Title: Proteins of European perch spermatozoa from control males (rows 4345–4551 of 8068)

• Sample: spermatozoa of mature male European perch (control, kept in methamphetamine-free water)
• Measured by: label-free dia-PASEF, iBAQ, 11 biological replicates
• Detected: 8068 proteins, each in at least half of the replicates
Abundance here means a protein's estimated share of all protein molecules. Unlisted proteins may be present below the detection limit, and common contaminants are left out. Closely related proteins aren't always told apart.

PFLUV_G00033370 (SEA domain-containing protein) [A0A6A5FQQ4]: 4.4 ppm; EPR50_G00081650 (FYVE, RhoGEF and PH domain-containing protein 1) [A0A484D6S6]: 4.4 ppm; EPR50_G00177410 (Thrombospondin-like N-terminal domain-containing protein) [A0A484CC85]: 4.4 ppm; PFLUV_G00090860 (Fucolectin tachylectin-4 pentraxin-1 domain-containing protein) [A0A6A5FCI2]: 4.4 ppm, found in 6 of 11; PFLUV_G00171300 (Cation/H+ exchanger domain-containing protein) [A0A6A5DYS7]: 4.4 ppm, found in 6 of 11; EPR50_G00150550 (Acetylcholinesterase collagenic tail peptide-like) [A0A484CK71]: 4.4 ppm, found in 7 of 11; PFLUV_G00213120 (Disheveled-associated activator of morphogenesis 1) [A0A6A5DSM0]: 4.4 ppm, found in 10 of 11; PFLUV_G00255900 (Receptor protein-tyrosine kinase) [A0A6A5E4B3]: 4.4 ppm; EPR50_G00080410 (SLIT-ROBO Rho GTPase-activating protein 3) [A0A484D6U5]: 4.4 ppm, found in 8 of 11; EPR50_G00189870 (Brain-enriched guanylate kinase-associated protein) [A0A484CAP8]: 4.4 ppm, found in 6 of 11; PFLUV_G00004840 (Transmembrane channel-like protein) [A0A6A5FQU4]: 4.4 ppm, found in 9 of 11; PFLUV_G00025010 (RING-type E3 ubiquitin transferase) [A0A6A5FRB8]: 4.4 ppm, found in 8 of 11; PFLUV_G00162470 (Disintegrin domain-containing protein) [A0A6A5EXF9]: 4.4 ppm; PFLUV_G00056500 (Synapsin IIa) [A0A6A5ELV3]: 4.4 ppm, found in 9 of 11; PFLUV_G00132640 (Ubiquitin-like protease family profile domain-containing protein) [A0A6A5E4J7]: 4.4 ppm, found in 9 of 11; EPR50_G00002050 (Myosin motor domain-containing protein) [A0A484DQ21]: 4.4 ppm, found in 10 of 11; EPR50_G00096680 (Hyaluronan/mRNA-binding protein domain-containing protein) [A0A484CZI8]: 4.4 ppm, found in 8 of 11; PFLUV_G00216210 (alpha-1,2-Mannosidase) [A0A6A5ELV8]: 4.4 ppm, found in 10 of 11; PFLUV_G00241220 (C-CAP/cofactor C-like domain-containing protein) [A0A6A5DWD6]: 4.4 ppm, found in 6 of 11; PFLUV_G00105160 (Microtubule-associated protein 1S) [A0A6A5E8H1]: 4.4 ppm; EPR50_G00114270 (Coiled-coil domain-containing protein 80) [A0A484CUT6]: 4.4 ppm; PFLUV_G00195500 (C2 domain-containing protein) [A0A6A5EDG3]: 4.4 ppm, found in 8 of 11; PFLUV_G00092930 (RING-type domain-containing protein) [A0A6A5F7A9]: 4.4 ppm, found in 6 of 11; EPR50_G00009610 (Annexin) [A0A484DPV7]: 4.4 ppm, found in 7 of 11.
EPR50_G00193620 (C2H2-type domain-containing protein) [A0A484C5Z9]: 4.4 ppm, found in 9 of 11; USP16 (Ubiquitin carboxyl-terminal hydrolase 16) [A0A6A5FFN4]: 4.4 ppm, found in 10 of 11; EPR50_G00089130 (EF-hand domain-containing protein) [A0A484D561]: 4.4 ppm, found in 9 of 11; PFLUV_G00240880 (Protein TANC2) [A0A6A5DWC0]: 4.4 ppm; PFLUV_G00037020 (Protein kinase domain-containing protein) [A0A6A5FJ65]: 4.4 ppm, found in 9 of 11; PFLUV_G00144530 (Cordon-bleu ubiquitin-like domain-containing protein) [A0A6A5ENG4]: 4.4 ppm, found in 9 of 11; PFLUV_G00208340 (Mitogen-activated protein kinase kinase kinase 7) [A0A6A5EJY1]: 4.4 ppm, found in 10 of 11; PFLUV_G00053590 (CRAL-TRIO domain-containing protein) [A0A6A5EL21]: 4.4 ppm, found in 6 of 11; PFLUV_G00217270 (Suppressor of forked domain-containing protein) [A0A6A5ELU4]: 4.4 ppm, found in 6 of 11; PFLUV_G00244610 (Zinc finger protein 750-like zinc finger domain-containing protein) [A0A6A5E5W4]: 4.4 ppm, found in 9 of 11; PFLUV_G00101260 (Rab-GAP TBC domain-containing protein) [A0A6A5F1N6]: 4.4 ppm, found in 9 of 11; EPR50_G00233930 (KRR1 small subunit processome component second KH domain-containing protein) [A0A484C5N1]: 4.4 ppm, found in 6 of 11; EPR50_G00129160 (Myocilin) [A0A484CV05]: 4.4 ppm, found in 8 of 11; PFLUV_G00139820 (NACHT domain-containing protein) [A0A6A5EQ50]: 4.4 ppm; PFLUV_G00143400 (DEP domain-containing protein) [A0A6A5EN58]: 4.4 ppm, found in 8 of 11; PFLUV_G00030270 (Uncharacterized protein) [A0A6A5FEJ6]: 4.4 ppm, found in 8 of 11; EPR50_G00122730 (RING-type E3 ubiquitin transferase) [A0A484CPH2]: 4.4 ppm, found in 10 of 11; EPR50_G00025380 (Rap-GAP domain-containing protein) [A0A484DJN5]: 4.4 ppm; PFLUV_G00009510 (Serine protease 12) [A0A6A5FR19]: 4.4 ppm, found in 7 of 11; PFLUV_G00160780 (Collagen alpha-1(XIV) chain) [A0A6A5ETQ7]: 4.4 ppm, found in 8 of 11; EIF3C (Eukaryotic translation initiation factor 3 subunit C) [A0A6A5EIZ3]: 4.3 ppm, found in 9 of 11; PFLUV_G00201450 (Leucine rich repeat containing 75Bb) [A0A6A5DU22]: 4.3 ppm, found in 6 of 11; EPR50_G00211100 (Helicase C-terminal domain-containing protein) [A0A484C2C4]: 4.3 ppm, found in 9 of 11; PFLUV_G00159180 (RRM domain-containing protein) [A0A6A5ET50]: 4.3 ppm.
PFLUV_G00264130 (Transporter) [A0A6A5E288]: 4.3 ppm, found in 8 of 11; PFLUV_G00201900 (ARVCF delta catenin family member a) [A0A6A5EES1]: 4.3 ppm, found in 9 of 11; PFLUV_G00009410 (Ig-like domain-containing protein) [A0A6A5FR17]: 4.3 ppm, found in 9 of 11; PFLUV_G00070740 (Calponin-homology (CH) domain-containing protein) [A0A6A5EIN8]: 4.3 ppm, found in 10 of 11; PFLUV_G00052150 (Photolyase/cryptochrome alpha/beta domain-containing protein) [A0A6A5FIE3]: 4.3 ppm, found in 7 of 11; PFLUV_G00042140 (non-specific serine/threonine protein kinase) [A0A6A5FBX3]: 4.3 ppm, found in 9 of 11; calub (Calumenin-b) [A0A6A5F865]: 4.3 ppm, found in 6 of 11; EPR50_G00061580 (R-spondin Fu-CRD domain-containing protein) [A0A6A5FI66]: 4.3 ppm, found in 9 of 11; PFLUV_G00192150 (BICD family-like cargo adapter 2) [A0A6A5ERH5]: 4.3 ppm, found in 9 of 11; PFLUV_G00101340 (Oxysterol-binding protein) [A0A6A5F5P7]: 4.3 ppm, found in 10 of 11; PFLUV_G00031700 (Protein GOLM2) [A0A6A5FK77]: 4.3 ppm, found in 8 of 11; PFLUV_G00039860 (Fibronectin type-III domain-containing protein) [A0A6A5FH08]: 4.3 ppm; PFLUV_G00267310 (AAA+ ATPase domain-containing protein) [A0A6A5E9F6]: 4.3 ppm; PFLUV_G00205750 (Beta-crystallin B1) [A0A6A5E5N4]: 4.3 ppm, found in 8 of 11; PFLUV_G00170300 (WW domain-containing protein) [A0A6A5DZR8]: 4.3 ppm, found in 7 of 11; PFLUV_G00255740 (Tripartite motif-containing protein 54) [A0A6A5E1U2]: 4.3 ppm, found in 8 of 11; PFLUV_G00021790 (NAD(+) hydrolase SARM1) [A0A6A5FPJ8]: 4.3 ppm, found in 9 of 11; PFLUV_G00060050 (Contactin 3a, tandem duplicate 2) [A0A6A5FJI4]: 4.3 ppm, found in 10 of 11; PFLUV_G00176810 (J domain-containing protein) [A0A6A5EYD3]: 4.3 ppm, found in 9 of 11; EPR50_G00012810 (IQ domain-containing protein E) [A0A484DMV9]: 4.3 ppm, found in 10 of 11; PFLUV_G00222850 (Ig-like domain-containing protein) [A0A6A5EI70]: 4.3 ppm, found in 8 of 11; PFLUV_G00057350 (C2H2-type domain-containing protein) [A0A6A5EM96]: 4.3 ppm; PFLUV_G00190280 (Transcription elongation regulator 1) [A0A6A5EVU2]: 4.3 ppm, found in 8 of 11; EPR50_G00113830 (Ig-like domain-containing protein) [A0A484CSC5]: 4.3 ppm, found in 6 of 11.
PFLUV_G00248970 (V-type proton ATPase subunit a) [A0A6A5E5B6]: 4.3 ppm, found in 8 of 11; PFLUV_G00120410 (Serine/threonine-protein phosphatase 2A 55 kDa regulatory subunit B) [A0A6A5F6S1]: 4.3 ppm, found in 7 of 11; EPR50_G00070590 (C2H2-type domain-containing protein) [A0A484DAN5]: 4.3 ppm, found in 6 of 11; PFLUV_G00065270 (Transmembrane protein 132D) [A0A6A5FJ26]: 4.3 ppm, found in 8 of 11; PFLUV_G00010040 (Cilia- and flagella-associated protein 97) [A0A6A5FR29]: 4.3 ppm, found in 7 of 11; PFLUV_G00015570 (Collagen IV NC1 domain-containing protein) [A0A6A5FN02]: 4.3 ppm; EPR50_G00164090 (Homeobox domain-containing protein) [A0A484CQH3]: 4.3 ppm, found in 6 of 11; EPR50_G00008760 (SH2 domain-containing protein) [A0A484DPT7]: 4.3 ppm, found in 7 of 11; EPR50_G00167110 (Amine oxidase) [A0A484CER6]: 4.3 ppm, found in 9 of 11; PFLUV_G00226150 (IF rod domain-containing protein) [A0A6A5EJ36]: 4.3 ppm; PFLUV_G00120170 (RRM domain-containing protein) [A0A6A5F963]: 4.3 ppm, found in 7 of 11; EPR50_G00082620 (Zinc finger protein 276) [A0A484D1A8]: 4.3 ppm, found in 9 of 11; PFLUV_G00152580 (Trafficking protein particle complex 9) [A0A6A5F064]: 4.3 ppm, found in 9 of 11; PFLUV_G00079870 (Uncharacterized protein) [A0A6A5EZL2]: 4.3 ppm, found in 6 of 11; PFLUV_G00019880 (Serpin H1) [A0A6A5FEJ3]: 4.3 ppm, found in 8 of 11; PFLUV_G00156200 (AXH domain-containing protein) [A0A6A5ESC9]: 4.3 ppm, found in 9 of 11; PFLUV_G00024230 (Hypermethylated in cancer 1 protein) [A0A6A5FFH7]: 4.3 ppm, found in 10 of 11; EPR50_G00225660 (Myomesin-1) [A0A484C0Z8]: 4.3 ppm, found in 10 of 11; PFLUV_G00028000 (FYVE-type domain-containing protein) [A0A6A5FHK4]: 4.3 ppm, found in 7 of 11; PFLUV_G00058250 (RNA helicase) [A0A6A5FHC6]: 4.3 ppm; EPR50_G00172650 (G protein-coupled receptor kinase) [A0A484CK19]: 4.3 ppm, found in 10 of 11; EPR50_G00102890 (Insulin-like growth factor-binding protein 3) [A0A484D119]: 4.2 ppm, found in 6 of 11; PFLUV_G00026830 (PR domain zinc finger protein 10) [A0A6A5EZ36]: 4.2 ppm, found in 7 of 11; EPR50_G00079520 (Zinc finger and BTB domain-containing protein 17) [A0A484D687]: 4.2 ppm, found in 7 of 11.
PFLUV_G00180240 (STE20-related kinase adapter protein alpha) [A0A6A5EN79]: 4.2 ppm, found in 6 of 11; EPR50_G00095750 (Rho GTPase-activating protein 39) [A0A484CZ06]: 4.2 ppm; EPR50_G00132930 (C2H2-type domain-containing protein) [A0A484CSI7]: 4.2 ppm, found in 6 of 11; PFLUV_G00122850 (Cadherin domain-containing protein) [A0A6A5F371]: 4.2 ppm, found in 9 of 11; PFLUV_G00018590 (Uncharacterized protein) [A0A6A5FNC9]: 4.2 ppm, found in 10 of 11; PFLUV_G00135360 (Dystrobrevin) [A0A6A5EXL4]: 4.2 ppm, found in 10 of 11; PFLUV_G00153280 (Uncharacterized protein) [A0A6A5ERI9]: 4.2 ppm, found in 7 of 11; PFLUV_G00149080 (Diacylglycerol kinase) [A0A6A5F2I8]: 4.2 ppm, found in 10 of 11; PFLUV_G00012810 (RING-type domain-containing protein) [A0A6A5FSA5]: 4.2 ppm, found in 8 of 11; EPR50_G00214270 (Sesquipedalian) [A0A484C2D9]: 4.2 ppm, found in 7 of 11; PFLUV_G00232330 (Uncharacterized protein) [A0A6A5E2W8]: 4.2 ppm, found in 8 of 11; EPR50_G00189050 (SUEL-type lectin domain-containing protein) [A0A484CFE5]: 4.2 ppm, found in 10 of 11; EPR50_G00109760 (RRM domain-containing protein) [A0A484CXU4]: 4.2 ppm, found in 6 of 11; PFLUV_G00226570 (Ras-GEF domain-containing protein) [A0A6A5E632]: 4.2 ppm, found in 10 of 11; PFLUV_G00075570 (Uncharacterized protein) [A0A6A5F7V5]: 4.2 ppm, found in 7 of 11; PFLUV_G00152980 (Alpha-taxilin) [A0A6A5EFY2]: 4.2 ppm, found in 6 of 11; PFLUV_G00029220 (gamma-butyrobetaine dioxygenase) [A0A6A5FEC0]: 4.2 ppm, found in 8 of 11; PFLUV_G00024420 (Fructose-bisphosphate aldolase) [A0A6A5FP57]: 4.2 ppm, found in 7 of 11; EPR50_G00146020 (Amine oxidase) [A0A484CK83]: 4.2 ppm; PFLUV_G00267530 (Resistance to inhibitors of cholinesterase protein 3 N-terminal domain-containing protein) [A0A6A5E9H1]: 4.2 ppm, found in 7 of 11; PFLUV_G00179540 (BTB domain-containing protein) [A0A6A5EAV0]: 4.2 ppm, found in 10 of 11; PFLUV_G00000330 (DNA-directed RNA polymerase III subunit RPC6) [A0A6A5EZ75]: 4.2 ppm, found in 6 of 11; PFLUV_G00196550 (HMG box domain-containing protein) [A0A6A5ESL9]: 4.2 ppm, found in 10 of 11; PFLUV_G00003250 (tRNA (guanine(26)-N(2))-dimethyltransferase) [A0A6A5FLK3]: 4.2 ppm, found in 9 of 11.
EPR50_G00104670 (Uncharacterized protein) [A0A484CWI4]: 4.2 ppm, found in 7 of 11; EPR50_G00203450 (FH2 domain-containing protein) [A0A484C576]: 4.2 ppm, found in 7 of 11; PFLUV_G00192920 (Rap-GAP domain-containing protein) [A0A6A5DV91]: 4.2 ppm, found in 10 of 11; EPR50_G00181080 (Potassium voltage-gated channel subfamily KQT member 5) [A0A484CI35]: 4.2 ppm, found in 10 of 11; PFLUV_G00095800 (Snurportin-1) [A0A6A5F609]: 4.2 ppm, found in 7 of 11; PFLUV_G00051870 (Rap-GAP domain-containing protein) [A0A6A5FJE2]: 4.2 ppm; PFLUV_G00198360 (SOWAHA-C winged helix-turn-helix domain-containing protein) [A0A6A5EEC0]: 4.2 ppm, found in 10 of 11; PFLUV_G00258820 (Ribosomal protein S6 kinase) [A0A6A5EBA4]: 4.2 ppm; EPR50_G00181620 (SPT3 homolog, SAGA and STAGA complex component) [A0A484CD78]: 4.2 ppm, found in 7 of 11; PFLUV_G00244710 (EF-hand domain-containing protein) [A0A6A5E5X4]: 4.2 ppm, found in 9 of 11; EPR50_G00235190 (DBF4-type domain-containing protein) [A0A484BY01]: 4.2 ppm, found in 8 of 11; EPR50_G00048640 (Bromodomain-containing protein 3) [A0A484DB50]: 4.2 ppm, found in 9 of 11; EPR50_G00226080 (Serine/threonine-protein kinase PRP4 homolog) [A0A484C709]: 4.2 ppm, found in 10 of 11; PFLUV_G00134030 (DH domain-containing protein) [A0A6A5E4F3]: 4.2 ppm, found in 9 of 11; PFLUV_G00070920 (BHLH domain-containing protein) [A0A6A5FE51]: 4.2 ppm, found in 9 of 11; PFLUV_G00046260 (RING-type E3 ubiquitin transferase) [A0A6A5FPG4]: 4.2 ppm, found in 7 of 11; PFLUV_G00104910 (CCHC FOG-type domain-containing protein) [A0A6A5F6E0]: 4.2 ppm, found in 7 of 11; EPR50_G00015350 (Beta-2-glycoprotein 1) [A0A484DKI9]: 4.2 ppm, found in 6 of 11; PFLUV_G00028780 (Vacuolar protein sorting-associated protein 35) [A0A6A5FQ91]: 4.2 ppm; EPR50_G00116980 (Myosin motor domain-containing protein) [A0A484CSD2]: 4.2 ppm; EPR50_G00108710 (poly(A)-specific ribonuclease) [A0A484CXP4]: 4.2 ppm; EPR50_G00106630 (phosphatidylinositol-3,4,5-trisphosphate 5-phosphatase) [A0A484CX58]: 4.2 ppm, found in 10 of 11; PFLUV_G00065950 (PDZ domain-containing protein) [A0A6A5EHG1]: 4.2 ppm, found in 10 of 11; PFLUV_G00233800 (Kinesin motor domain-containing protein) [A0A6A5E733]: 4.2 ppm.
EPR50_G00182850 (EF-hand domain-containing protein) [A0A484CIA2]: 4.2 ppm; EPR50_G00016860 (Maternal embryonic leucine zipper kinase) [A0A484DLQ7]: 4.2 ppm, found in 8 of 11; EPR50_G00045630 (N-acetyltransferase domain-containing protein) [A0A484DAP0]: 4.2 ppm; PFLUV_G00092100 (THAP-type domain-containing protein) [A0A6A5FIX5]: 4.2 ppm, found in 9 of 11; EPR50_G00043330 (Inter-alpha-trypsin inhibitor heavy chain H3) [A0A484DGB1]: 4.2 ppm, found in 9 of 11; PFLUV_G00126380 (Glutamate receptor) [A0A6A5FAH4]: 4.2 ppm; PFLUV_G00155840 (Mitogen-activated protein kinase 15) [A0A6A5ET94]: 4.2 ppm, found in 8 of 11; EPR50_G00213770 (Metallo-beta-lactamase domain-containing protein) [A0A484C2M9]: 4.2 ppm, found in 9 of 11; PFLUV_G00117340 (Mothers against decapentaplegic homolog) [A0A6A5F5P4]: 4.2 ppm, found in 9 of 11; PFLUV_G00134410 (EMI domain-containing protein) [A0A6A5F008]: 4.2 ppm, found in 10 of 11; PFLUV_G00248560 (Tudor domain-containing protein) [A0A6A5DQF6]: 4.2 ppm, found in 10 of 11; PFLUV_G00082910 (C2H2-type domain-containing protein) [A0A6A5EEQ1]: 4.2 ppm, found in 8 of 11; PFLUV_G00029760 (Mothers against decapentaplegic homolog) [A0A6A5FEG0]: 4.2 ppm, found in 7 of 11; PFLUV_G00043340 (SWI/SNF complex subunit SMARCC2) [A0A6A5F8Z6]: 4.2 ppm; PFLUV_G00227970 (PDZ domain-containing protein 8) [A0A6A5DSE4]: 4.2 ppm, found in 9 of 11; PFLUV_G00080960 (Centrosomal protein of 162 kDa) [A0A6A5FD88]: 4.2 ppm; EPR50_G00094350 (RRM domain-containing protein) [A0A484CYN8]: 4.2 ppm, found in 9 of 11; PFLUV_G00156220 (RING-type E3 ubiquitin transferase) [A0A6A5E017]: 4.2 ppm, found in 7 of 11; PFLUV_G00243820 (LsmAD domain-containing protein) [A0A6A5E6M0]: 4.1 ppm; PFLUV_G00148690 (Macro domain-containing protein) [A0A6A5E2M3]: 4.1 ppm, found in 7 of 11; PFLUV_G00087770 (CABIT domain-containing protein) [A0A6A5FEJ8]: 4.1 ppm, found in 10 of 11; EPR50_G00091730 (Cortactin-binding protein 2) [A0A484D3B4]: 4.1 ppm; PFLUV_G00071030 (CRAL-TRIO domain-containing protein) [A0A6A5F3K8]: 4.1 ppm, found in 10 of 11; PFLUV_G00039290 (Phosphatase and actin regulator) [A0A6A5FIZ5]: 4.1 ppm, found in 6 of 11.
PFLUV_G00053530 (Junctophilin) [A0A6A5EL26]: 4.1 ppm, found in 10 of 11; NTHL1 (Endonuclease III-like protein 1) [A0A484DK98]: 4.1 ppm, found in 10 of 11; PFLUV_G00210650 (Potassium channel domain-containing protein) [A0A6A5EKB0]: 4.1 ppm, found in 8 of 11; PFLUV_G00101900 (Tetratricopeptide repeat protein 38) [A0A6A5FC86]: 4.1 ppm, found in 9 of 11; PFLUV_G00120730 (Platelet-derived growth factor receptor-like protein) [A0A6A5F2G3]: 4.1 ppm, found in 6 of 11; PFLUV_G00175290 (BTB domain-containing protein) [A0A6A5ETK2]: 4.1 ppm, found in 8 of 11; PFLUV_G00123420 (Wolframin) [A0A6A5F9U0]: 4.1 ppm, found in 9 of 11; PFLUV_G00208370 (Myb-like domain-containing protein) [A0A6A5DS83]: 4.1 ppm; PFLUV_G00077650 (Endosome-associated-trafficking regulator 1) [A0A6A5FI98]: 4.1 ppm, found in 6 of 11; EPR50_G00049840 (polynucleotide adenylyltransferase) [A0A484DB28]: 4.1 ppm, found in 6 of 11; EPR50_G00114980 (Centromere protein J C-terminal domain-containing protein) [A0A484CUN7]: 4.1 ppm; PFLUV_G00224260 (Isoaspartyl peptidase/L-asparaginase) [A0A6A5DS16]: 4.1 ppm; PFLUV_G00184250 (Major vault protein) [A0A6A5EVT5]: 4.1 ppm, found in 8 of 11; PFLUV_G00011350 (Metalloendopeptidase) [A0A6A5FRY0]: 4.1 ppm, found in 9 of 11; PFLUV_G00053040 (Cyclin N-terminal domain-containing protein) [A0A6A5FIK4]: 4.1 ppm, found in 6 of 11; PFLUV_G00153770 (Discs, large (Drosophila) homolog-associated protein 3) [A0A6A5F2M4]: 4.1 ppm, found in 10 of 11; EPR50_G00202270 (Pinin) [A0A484C3R4]: 4.1 ppm, found in 10 of 11; PFLUV_G00120140 (Fibroblast growth factor) [A0A6A5F137]: 4.1 ppm, found in 6 of 11; EPR50_G00229520 (SLIT-ROBO Rho GTPase-activating protein 1) [A0A484C3E1]: 4.1 ppm; EPR50_G00217330 (Uncharacterized protein) [A0A484C352]: 4.1 ppm, found in 6 of 11; EPR50_G00005660 (Uncharacterized protein) [A0A484DQZ5]: 4.1 ppm, found in 8 of 11; EPR50_G00098310 (Guanine nucleotide-binding protein subunit alpha) [A0A484CZQ3]: 4.1 ppm, found in 8 of 11; EPR50_G00131190 (DEP domain-containing protein) [A0A484CRA9]: 4.1 ppm; PFLUV_G00142750 (PDZ domain-containing protein) [A0A6A5EMZ9]: 4.1 ppm, found in 9 of 11.
EPR50_G00201180 (Dynein regulatory complex subunit 2) [A0A484C949]: 4.1 ppm; PFLUV_G00190600 (Uncharacterized protein) [A0A6A5EVW1]: 4.1 ppm, found in 6 of 11; PFLUV_G00074040 (Fibrillar collagen NC1 domain-containing protein) [A0A6A5FB80]: 4.1 ppm; EPR50_G00202760 (T-lymphoma invasion and metastasis-inducing protein 2) [A0A484C4P4]: 4.1 ppm, found in 10 of 11; PFLUV_G00057650 (Protein kinase domain-containing protein) [A0A6A5F9L0]: 4.1 ppm, found in 10 of 11; PFLUV_G00011100 (SH3 domain-containing protein) [A0A6A5FRX5]: 4.1 ppm; PFLUV_G00245070 (SH3 and multiple ankyrin repeat domains protein 1) [A0A6A5EDL6]: 4.1 ppm, found in 10 of 11; EPR50_G00144510 (Immunoglobulin subtype domain-containing protein) [A0A484CNZ5]: 4.1 ppm, found in 6 of 11; PFLUV_G00192480 (CCDC66 domain-containing protein) [A0A6A5EI56]: 4.1 ppm; PFLUV_G00110730 (ELAV-like protein) [A0A6A5E9S7]: 4.1 ppm, found in 7 of 11; PFLUV_G00116050 (Uncharacterized protein) [A0A6A5FAC5]: 4.1 ppm; PFLUV_G00026060 (DDE-1 domain-containing protein) [A0A6A5FMU2]: 4.1 ppm, found in 6 of 11; PFLUV_G00059850 (BHLH domain-containing protein) [A0A6A5FJH0]: 4.1 ppm, found in 6 of 11; PFLUV_G00239040 (Janus kinase and microtubule-interacting protein C-terminal domain-containing protein) [A0A6A5DW36]: 4.1 ppm, found in 10 of 11; PFLUV_G00215720 (Mitogen-activated protein kinase kinase kinase 5) [A0A6A5E831]: 4.1 ppm, found in 9 of 11.